**Mus musculus Angptl1 (Angiopoietin-related protein 1)**

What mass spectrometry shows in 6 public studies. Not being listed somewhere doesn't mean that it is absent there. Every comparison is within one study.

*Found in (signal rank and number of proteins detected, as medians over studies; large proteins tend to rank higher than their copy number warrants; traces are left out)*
  calvaria [#83 of 4600 (1 study)]
  pelvis [#130 of 6100 (1 study)]
  femur [#130 of 6200 (1 study)]
  forearm bone [#140 of 6400 (1 study)]
  nucleus pulposus [#1300 of 4300 (1 study)]
  blood plasma [#1100 of 2400 (1 study)]
  tendon [#1100 of 2300 (1 study)]
  kidney [#3900 of 6800 (1 study)]
  gonadal white adipocytes [#4500 of 7600 (1 study)]